**CAMLG, Calcium signal-modulating cyclophilin ligand, Canis lupus**

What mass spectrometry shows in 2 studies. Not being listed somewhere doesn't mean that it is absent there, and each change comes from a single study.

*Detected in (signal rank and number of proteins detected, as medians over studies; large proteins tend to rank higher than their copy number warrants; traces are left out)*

endothelial colony-forming cells [no. 4600 of 7200 (1 study)]

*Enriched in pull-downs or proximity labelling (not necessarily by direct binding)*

anti-GFP pull-downs from MDCK-C7 cells expressing tagged human claudins or GFP | claudin 15 pull-down vs GFP alone | 2.6x (n=4)
anti-GFP pull-downs from MDCK-C7 cells expressing tagged human claudins or GFP | claudin 5 pull-down vs GFP alone | 2.3x (n=4)